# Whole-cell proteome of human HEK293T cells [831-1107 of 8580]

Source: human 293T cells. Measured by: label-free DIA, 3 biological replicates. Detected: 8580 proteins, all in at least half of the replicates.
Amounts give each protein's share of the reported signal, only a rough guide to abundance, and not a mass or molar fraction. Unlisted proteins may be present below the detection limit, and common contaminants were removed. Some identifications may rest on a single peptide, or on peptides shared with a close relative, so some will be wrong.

rank	gene name	accession	protein name	share (%)
831	ISOC1	Q96CN7	Isochorismatase domain-containing protein 1	0.021
832	CDV3	Q9UKY7	Protein CDV3 homolog	0.021
833	DDX42	Q86XP3	ATP-dependent RNA helicase DDX42	0.021
834	ZNF326	Q5BKZ1	DBIRD complex subunit ZNF326	0.021
835	PSMF1	Q92530	Proteasome inhibitor PI31 subunit	0.021
836	MYBBP1A	Q9BQG0	Myb-binding protein 1A	0.021
837	DNM1L	O00429	Dynamin-1-like protein	0.021
838	BZW2	Q9Y6E2	eIF5-mimic protein 1	0.021
839	ACO1	P21399	Cytoplasmic aconitate hydratase	0.021
840	TOR4A	Q9NXH8	Torsin-4A	0.021
841	HYPK	Q9NX55	Huntingtin-interacting protein K	0.021
842	PEPD	P12955	Xaa-Pro dipeptidase	0.021
843	CKAP5	Q14008	Cytoskeleton-associated protein 5	0.021
844	PYGB	P11216	Glycogen phosphorylase, brain form	0.021
845	CYTH4	Q9UIA0	Cytohesin-4	0.021
846	PRPF8	Q6P2Q9	Pre-mRNA-processing-splicing factor 8	0.021
847	PSIP1	O75475	PC4 and SFRS1-interacting protein	0.021
848	HSPA14	Q0VDF9	Heat shock 70 kDa protein 14	0.021
849	ZC3H15	Q8WU90	Zinc finger CCCH domain-containing protein 15	0.021
850	S100A13	Q99584	Protein S100-A13	0.021
851	PEF1	Q9UBV8	Peflin	0.021
852	TYMS	P04818	Thymidylate synthase	0.021
853	PNN	Q9H307	Pinin	0.021
854	MKI67	P46013	Proliferation marker protein Ki-67	0.021
855	UBXN1	Q04323	UBX domain-containing protein 1	0.021
856	EMG1	Q92979	Ribosomal RNA small subunit methyltransferase NEP1	0.021
857	JPT1	Q9UK76	Jupiter microtubule associated homolog 1	0.021
858	ATP5PB	P24539	ATP synthase peripheral stalk subunit b, mitochondrial	0.021
859	SUB1	P53999	Activated RNA polymerase II transcriptional coactivator p15	0.021
860	HADH	Q16836	Hydroxyacyl-coenzyme A dehydrogenase, mitochondrial	0.021
861	TUBA3C/TUBA3D	P0DPH7	Tubulin alpha-3C chain	0.021
862	DAD1	P61803	Dolichyl-diphosphooligosaccharide--protein glycosyltransferase subunit DAD1	0.021
863	ACO2	Q99798	Aconitate hydratase, mitochondrial	0.021
864	VPS4B	O75351	Vacuolar protein sorting-associated protein 4B	0.021
865	DNAJA2	O60884	DnaJ homolog subfamily A member 2	0.021
866	NSF	P46459	Vesicle-fusing ATPase	0.021
867	MT-ATP8	P03928	ATP synthase F(0) complex subunit 8	0.021
868	PAK4	O96013	Serine/threonine-protein kinase PAK 4	0.02
869	WDR5	P61964	WD repeat-containing protein 5	0.02
870	STUB1	Q9UNE7	E3 ubiquitin-protein ligase CHIP	0.02
871	CCDC124	Q96CT7	Coiled-coil domain-containing protein 124	0.02
872	USP5	P45974	Ubiquitin carboxyl-terminal hydrolase 5	0.02
873	CSNK2A1	P68400	Casein kinase II subunit alpha	0.02
874	AKAP1	Q92667	A-kinase anchor protein 1, mitochondrial	0.02
875	ACADM	P11310	Medium-chain specific acyl-CoA dehydrogenase, mitochondrial	0.02
876	MT-CO2	P00403	Cytochrome c oxidase subunit 2	0.02
877	UBE2T	Q9NPD8	Ubiquitin-conjugating enzyme E2 T	0.02
878	ENY2	Q9NPA8	Transcription and mRNA export factor ENY2	0.02
879	DPY30	Q9C005	Protein dpy-30 homolog	0.02
880	DARS2	Q6PI48	Aspartate--tRNA ligase, mitochondrial	0.02
881	HMGN2	P05204	Non-histone chromosomal protein HMG-17	0.02
882	LSM8	O95777	U6 snRNA-associated Sm-like protein LSm8	0.02
883	UCHL5	Q9Y5K5	Ubiquitin carboxyl-terminal hydrolase isozyme L5	0.02
884	PSMC3	P17980	26S proteasome regulatory subunit 6A	0.02
885	SNRPB2	P08579	U2 small nuclear ribonucleoprotein B''	0.02
886	PKN1	Q16512	Serine/threonine-protein kinase N1	0.02
887	BAZ1B	Q9UIG0	Tyrosine-protein kinase BAZ1B	0.02
888	GNG5	P63218	Guanine nucleotide-binding protein G(I)/G(S)/G(O) subunit gamma-5	0.02
889	CHORDC1	Q9UHD1	Cysteine and histidine-rich domain-containing protein 1	0.02
890	GRPEL1	Q9HAV7	GrpE protein homolog 1, mitochondrial	0.02
891	NUP50	Q9UKX7	Nuclear pore complex protein Nup50	0.02
892	NSFL1C	Q9UNZ2	NSFL1 cofactor p47	0.02
893	HDAC2	Q92769	Histone deacetylase 2	0.02
894	SH3GL1	Q99961	Endophilin-A2	0.02
895	GET3	O43681	ATPase GET3	0.02
896	CHMP4B	Q9H444	Charged multivesicular body protein 4b	0.02
897	UQCRH	P07919	Cytochrome b-c1 complex subunit 6, mitochondrial	0.02
898	SCAMP3	O14828	Secretory carrier-associated membrane protein 3	0.02
899	CDC42	P60953	Cell division control protein 42 homolog	0.02
900	DYNLRB1	Q9NP97	Dynein light chain roadblock-type 1	0.02
901	HMGA1	P17096	High mobility group protein HMG-I/HMG-Y	0.02
902	CTSD	P07339	Cathepsin D	0.02
903	TTC4	O95801	Tetratricopeptide repeat protein 4	0.02
904	CD2BP2	O95400	CD2 antigen cytoplasmic tail-binding protein 2	0.02
905	POR	P16435	NADPH--cytochrome P450 reductase	0.02
906	HMGCS1	Q01581	Hydroxymethylglutaryl-CoA synthase, cytoplasmic	0.02
907	LARS1	Q9P2J5	Leucine--tRNA ligase, cytoplasmic	0.02
908	ELOC	Q15369	Elongin-C	0.02
909	NOP56	O00567	Nucleolar protein 56	0.02
910	CTBP1	Q13363	C-terminal-binding protein 1	0.019
911	AP2A2	O94973	AP-2 complex subunit alpha-2	0.019
912	FAM50A	Q14320	Protein FAM50A	0.019
913	FAM136A	Q96C01	Protein FAM136A	0.019
914	RFC2	P35250	Replication factor C subunit 2	0.019
915	ARFIP1	P53367	Arfaptin-1	0.019
916	UPF1	Q92900	Regulator of nonsense transcripts 1	0.019
917	MAP2K1	Q02750	Dual specificity mitogen-activated protein kinase kinase 1	0.019
918	DPM1	O60762	Dolichol-phosphate mannosyltransferase subunit 1	0.019
919	PXYLP1	Q8TE99	2-phosphoxylose phosphatase 1	0.019
920	GINS2	Q9Y248	DNA replication complex GINS protein PSF2	0.019
921	NAMPT	P43490	Nicotinamide phosphoribosyltransferase	0.019
922	AGPS	O00116	Alkyldihydroxyacetonephosphate synthase, peroxisomal	0.019
923	ANXA7	P20073	Annexin A7	0.019
924	TLE4	Q04727	Transducin-like enhancer protein 4	0.019
925	DSG2	Q14126	Desmoglein-2	0.019
926	DYNC1LI1	Q9Y6G9	Cytoplasmic dynein 1 light intermediate chain 1	0.019
927	GAR1	Q9NY12	H/ACA ribonucleoprotein complex subunit 1	0.019
928	SNRNP40	Q96DI7	U5 small nuclear ribonucleoprotein 40 kDa protein	0.019
929	CMPK1	P30085	UMP-CMP kinase	0.019
930	PMPCB	O75439	Mitochondrial-processing peptidase subunit beta	0.019
931	UBE4B	O95155	Ubiquitin conjugation factor E4 B	0.019
932	PGLS	O95336	6-phosphogluconolactonase	0.019
933	TSFM	P43897	Elongation factor Ts, mitochondrial	0.019
934	WDR18	Q9BV38	WD repeat-containing protein 18	0.019
935	GTF2A1	P52655	Transcription initiation factor IIA subunit 1	0.019
936	TOMM22	Q9NS69	Mitochondrial import receptor subunit TOM22 homolog	0.019
937	PDCL3	Q9H2J4	Phosducin-like protein 3	0.019
938	BRIX1	Q8TDN6	Ribosome biogenesis protein BRX1 homolog	0.019
939	GRWD1	Q9BQ67	Glutamate-rich WD repeat-containing protein 1	0.019
940	NDUFA4	O00483	Cytochrome c oxidase subunit NDUFA4	0.019
941	NMD3	Q96D46	60S ribosomal export protein NMD3	0.019
942	COX6C	P09669	Cytochrome c oxidase subunit 6C	0.019
943	GNB2	P62879	Guanine nucleotide-binding protein G(I)/G(S)/G(T) subunit beta-2	0.019
944	NRDC	O43847	Nardilysin	0.019
945	ERH	P84090	Enhancer of rudimentary homolog	0.019
946	PES1	O00541	Pescadillo homolog	0.019
947	PPIAL4C	A0A0B4J2A2	Peptidyl-prolyl cis-trans isomerase A-like 4C	0.019
948	VPS11	A0A087WXL6	Vacuolar protein sorting-associated protein 11 homolog	0.019
949	BAG6	P46379	Large proline-rich protein BAG6	0.019
950	GTPBP4	Q9BZE4	GTP-binding protein 4	0.019
951	UBAP2L	Q14157	Ubiquitin-associated protein 2-like	0.019
952	PFDN5	Q99471	Prefoldin subunit 5	0.019
953	FASTKD5	Q7L8L6	FAST kinase domain-containing protein 5, mitochondrial	0.019
954	HSPA1L	P34931	Heat shock 70 kDa protein 1-like	0.019
955	SEC24C	P53992	Protein transport protein Sec24C	0.019
956	TOP2A	P11388	DNA topoisomerase 2-alpha	0.019
957	ATP5MC1/ATP5MC3/ATP5MC2	P05496	ATP synthase F(0) complex subunit C1, mitochondrial	0.019
958	ELAC2	Q9BQ52	Zinc phosphodiesterase ELAC protein 2	0.019
959	PPP1R21	Q6ZMI0	Protein phosphatase 1 regulatory subunit 21	0.019
960	CLUH	O75153	Clustered mitochondria protein homolog	0.018
961	SRP14	P37108	Signal recognition particle 14 kDa protein	0.018
962	CUTA	O60888	Protein CutA	0.018
963	EIF2A	Q9BY44	Eukaryotic translation initiation factor 2A	0.018
964	USO1	O60763	General vesicular transport factor p115	0.018
965	HNRNPH2	P55795	Heterogeneous nuclear ribonucleoprotein H2	0.018
966	MRPL58	Q14197	Large ribosomal subunit protein mL62	0.018
967	SAE1	Q9UBE0	SUMO-activating enzyme subunit 1	0.018
968	PSMD10	O75832	26S proteasome non-ATPase regulatory subunit 10	0.018
969	HADHA	P40939	Trifunctional enzyme subunit alpha, mitochondrial	0.018
970	SYAP1	Q96A49	Synapse-associated protein 1	0.018
971	NCDN	Q9UBB6	Neurochondrin	0.018
972	LIN7C	Q9NUP9	Protein lin-7 homolog C	0.018
973	UBE2A	P49459	Ubiquitin-conjugating enzyme E2 A	0.018
974	PPID	Q08752	Peptidyl-prolyl cis-trans isomerase D	0.018
975	EXOSC10	Q01780	Exosome complex component 10	0.018
976	HK1	P19367	Hexokinase-1	0.018
977	MTCH2	Q9Y6C9	Mitochondrial carrier homolog 2	0.018
978	IMPDH1	P20839	Inosine-5'-monophosphate dehydrogenase 1	0.018
979	CDC27	P30260	Cell division cycle protein 27 homolog	0.018
980	LSM7	Q9UK45	U6 snRNA-associated Sm-like protein LSm7	0.018
981	SF3A3	Q12874	Splicing factor 3A subunit 3	0.018
982	SNAP23	O00161	Synaptosomal-associated protein 23	0.018
983	MRPS2	Q9Y399	Small ribosomal subunit protein uS2m	0.018
984	ABCF2	Q9UG63	ATP-binding cassette sub-family F member 2	0.018
985	PSMD3	O43242	26S proteasome non-ATPase regulatory subunit 3	0.018
986	ARPC4	P59998	Actin-related protein 2/3 complex subunit 4	0.018
987	SRP54	P61011	Signal recognition particle subunit SRP54	0.018
988	LMNA	P02545	Prelamin-A/C	0.018
989	PFN2	P35080	Profilin-2	0.018
990	RNPS1	Q15287	RNA-binding protein with serine-rich domain 1	0.018
991	TIMM44	O43615	Mitochondrial import inner membrane translocase subunit TIM44	0.018
992	RRP15	Q9Y3B9	RRP15-like protein	0.018
993	TOMM40	O96008	Mitochondrial import receptor subunit TOM40 homolog	0.018
994	EIF5	P55010	Eukaryotic translation initiation factor 5	0.018
995	IDH3A	P50213	Isocitrate dehydrogenase [NAD] subunit alpha, mitochondrial	0.018
996	SNX3	O60493	Sorting nexin-3	0.018
997	CAD	P27708	Multifunctional protein CAD	0.018
998	CCT6B	Q92526	T-complex protein 1 subunit zeta-2	0.018
999	PCNP	Q8WW12	PEST proteolytic signal-containing nuclear protein	0.018
1000	HSDL2	Q6YN16	Hydroxysteroid dehydrogenase-like protein 2	0.018
1001	MTAP	Q13126	S-methyl-5'-thioadenosine phosphorylase	0.018
1002	COPB1	P53618	Coatomer subunit beta	0.018
1003	HSPA4L	O95757	Heat shock 70 kDa protein 4L	0.018
1004	LSM6	P62312	U6 snRNA-associated Sm-like protein LSm6	0.018
1005	SAP18	O00422	Histone deacetylase complex subunit SAP18	0.018
1006	NAXE	Q8NCW5	NAD(P)H-hydrate epimerase	0.018
1007	RMDN1	Q96DB5	Regulator of microtubule dynamics protein 1	0.018
1008	HCFC1	P51610	Host cell factor 1	0.018
1009	HMBS	P08397	Porphobilinogen deaminase	0.017
1010	HARS1	P12081	Histidine--tRNA ligase, cytoplasmic	0.017
1011	COPS8	Q99627	COP9 signalosome complex subunit 8	0.017
1012	MARCKS	P29966	Myristoylated alanine-rich C-kinase substrate	0.017
1013	TXNL1	O43396	Thioredoxin-like protein 1	0.017
1014	DDB1	Q16531	DNA damage-binding protein 1	0.017
1015	H2AX	P16104	Histone H2AX	0.017
1016	SRP68	Q9UHB9	Signal recognition particle subunit SRP68	0.017
1017	AASDHPPT	Q9NRN7	L-aminoadipate-semialdehyde dehydrogenase-phosphopantetheinyl transferase	0.017
1018	IARS2	Q9NSE4	Isoleucine--tRNA ligase, mitochondrial	0.017
1019	HNRNPUL1	Q9BUJ2	Heterogeneous nuclear ribonucleoprotein U-like protein 1	0.017
1020	COA6	Q5JTJ3	Cytochrome c oxidase assembly factor 6 homolog	0.017
1021	TSR1	Q2NL82	Pre-rRNA-processing protein TSR1 homolog	0.017
1022	UQCRQ	O14949	Cytochrome b-c1 complex subunit 8	0.017
1023	TOMM34	Q15785	Mitochondrial import receptor subunit TOM34	0.017
1024	CARHSP1	Q9Y2V2	Calcium-regulated heat-stable protein 1	0.017
1025	TOMM70	O94826	Mitochondrial import receptor subunit TOM70	0.017
1026	KARS1	Q15046	Lysine--tRNA ligase	0.017
1027	KIFBP	Q96EK5	KIF-binding protein	0.017
1028	HSP90AB4P	Q58FF6	Putative heat shock protein HSP 90-beta 4	0.017
1029	TXNDC12	O95881	Thioredoxin domain-containing protein 12	0.017
1030	LBR	Q14739	Delta(14)-sterol reductase LBR	0.017
1031	IDE	P14735	Insulin-degrading enzyme	0.017
1032	PDCD10	Q9BUL8	Programmed cell death protein 10	0.017
1033	AGK	Q53H12	Acylglycerol kinase, mitochondrial	0.017
1034	WBP11	Q9Y2W2	WW domain-binding protein 11	0.017
1035	NUP43	Q8NFH3	Nucleoporin Nup43	0.017
1036	MPST	P25325	3-mercaptopyruvate sulfurtransferase	0.017
1037	THOC2	Q8NI27	THO complex subunit 2	0.017
1038	LIN7A	O14910	Protein lin-7 homolog A	0.017
1039	SPTBN1	Q01082	Spectrin beta chain, non-erythrocytic 1	0.017
1040	MRPS23	Q9Y3D9	Small ribosomal subunit protein mS23	0.017
1041	SNRPF	P62306	Small nuclear ribonucleoprotein F	0.017
1042	YWHAH	Q04917	14-3-3 protein eta	0.017
1043	BYSL	Q13895	Bystin	0.017
1044	SEC31A	O94979	Protein transport protein Sec31A	0.017
1045	PPM1G	O15355	Protein phosphatase 1G	0.017
1046	LUC7L	Q9NQ29	Putative RNA-binding protein Luc7-like 1	0.017
1047	RAD23A	P54725	UV excision repair protein RAD23 homolog A	0.017
1048	COPG1	Q9Y678	Coatomer subunit gamma-1	0.017
1049	HAT1	O14929	Histone acetyltransferase type B catalytic subunit	0.017
1050	MARS1	P56192	Methionine--tRNA ligase, cytoplasmic	0.017
1051	RBM26	Q5T8P6	RNA-binding protein 26	0.017
1052	RECQL5	O94762	ATP-dependent DNA helicase Q5	0.017
1053	COPS3	Q9UNS2	COP9 signalosome complex subunit 3	0.017
1054	ATP6V1A	P38606	V-type proton ATPase catalytic subunit A	0.017
1055	CAP1	Q01518	Adenylyl cyclase-associated protein 1	0.017
1056	DIS3	Q9Y2L1	Exosome complex exonuclease RRP44	0.017
1057	OSBP	P22059	Oxysterol-binding protein 1	0.017
1058	UTP18	Q9Y5J1	U3 small nucleolar RNA-associated protein 18 homolog	0.017
1059	SMARCA5	O60264	SWI/SNF-related matrix-associated actin-dependent regulator of chromatin subfamily A member 5	0.017
1060	ANXA11	P50995	Annexin A11	0.017
1061	DLST	P36957	Dihydrolipoyllysine-residue succinyltransferase component of 2-oxoglutarate dehydrogenase complex, mitochondrial	0.017
1062	MRPL17	Q9NRX2	Large ribosomal subunit protein bL17m	0.017
1063	GATAD2A	Q86YP4	Transcriptional repressor p66-alpha	0.017
1064	SLC25A26	Q70HW3	Mitochondrial S-adenosylmethionine carrier protein	0.017
1065	NTMT1	Q9BV86	N-terminal Xaa-Pro-Lys N-methyltransferase 1	0.017
1066	NUP155	O75694	Nuclear pore complex protein Nup155	0.017
1067	RRP1	P56182	Ribosomal RNA processing protein 1 homolog A	0.017
1068	SEPTIN2	Q15019	Septin-2	0.017
1069	GRSF1	Q12849	G-rich sequence factor 1	0.017
1070	STRN4	Q9NRL3	Striatin-4	0.017
1071	AARSD1	Q9BTE6	Alanyl-tRNA editing protein Aarsd1	0.017
1072	CPOX	P36551	Oxygen-dependent coproporphyrinogen-III oxidase, mitochondrial	0.017
1073	WDR12	Q9GZL7	Ribosome biogenesis protein WDR12	0.016
1074	AP2B1	P63010	AP-2 complex subunit beta	0.016
1075	SMNDC1	O75940	Survival of motor neuron-related-splicing factor 30	0.016
1076	HACD3	Q9P035	Very-long-chain (3R)-3-hydroxyacyl-CoA dehydratase 3	0.016
1077	UBE2V2	Q15819	Ubiquitin-conjugating enzyme E2 variant 2	0.016
1078	RRM2	P31350	Ribonucleoside-diphosphate reductase subunit M2	0.016
1079	USP7	Q93009	Ubiquitin carboxyl-terminal hydrolase 7	0.016
1080	PSPC1	Q8WXF1	Paraspeckle component 1	0.016
1081	EEF1E1	O43324	Eukaryotic translation elongation factor 1 epsilon-1	0.016
1082	RFC4	P35249	Replication factor C subunit 4	0.016
1083	PFDN1	O60925	Prefoldin subunit 1	0.016
1084	RNF40	O75150	E3 ubiquitin-protein ligase BRE1B	0.016
1085	DOHH	Q9BU89	Deoxyhypusine hydroxylase	0.016
1086	WDR43	Q15061	WD repeat-containing protein 43	0.016
1087	DNAJB1	P25685	DnaJ homolog subfamily B member 1	0.016
1088	AP1B1	Q10567	AP-1 complex subunit beta-1	0.016
1089	DIAPH1	O60610	Protein diaphanous homolog 1	0.016
1090	KTN1	Q86UP2	Kinectin	0.016
1091	ARL6IP5	O75915	PRA1 family protein 3	0.016
1092	PHF5A	Q7RTV0	PHD finger-like domain-containing protein 5A	0.016
1093	VPS26A	O75436	Vacuolar protein sorting-associated protein 26A	0.016
1094	UBL5	Q9BZL1	Ubiquitin-like protein 5	0.016
1095	TCERG1	O14776	Transcription elongation regulator 1	0.016
1096	CNPY2	Q9Y2B0	Protein canopy homolog 2	0.016
1097	RRS1	Q15050	Ribosome biogenesis regulatory protein homolog	0.016
1098	EBNA1BP2	Q99848	Probable rRNA-processing protein EBP2	0.016
1099	PPIH	O43447	Peptidyl-prolyl cis-trans isomerase H	0.016
1100	DDX47	Q9H0S4	Probable ATP-dependent RNA helicase DDX47	0.016
1101	SDCBP	O00560	Syntenin-1	0.016
1102	CORO1C	Q9ULV4	Coronin-1C	0.016
1103	DHX30	Q7L2E3	ATP-dependent RNA helicase DHX30	0.016
1104	ACIN1	Q9UKV3	Apoptotic chromatin condensation inducer in the nucleus	0.016
1105	TTLL12	Q14166	Tubulin--tyrosine ligase-like protein 12	0.016
1106	SOD2	P04179	Superoxide dismutase [Mn], mitochondrial	0.016
1107	PLPBP	O94903	Pyridoxal phosphate homeostasis protein	0.016